## Zea mays LOC100282399 (Aspartic proteinase A1) [C0P3K6]

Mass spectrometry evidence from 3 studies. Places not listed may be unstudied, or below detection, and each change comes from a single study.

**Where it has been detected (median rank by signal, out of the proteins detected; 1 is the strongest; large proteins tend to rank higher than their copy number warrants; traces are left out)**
- root: no. 950 of 3100 (2 studies, 510 to 1400)
- callus: no. 940 of 1400 (1 study)
- embryo: no. 1100 of 1700 (1 study)

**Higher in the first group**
- mature embryo vs immature embryo [mature zygotic embryos of maize Tuxpeño VS-535 vs immature zygotic embryos of maize Tuxpeño VS-535]: 4.3× (n=3)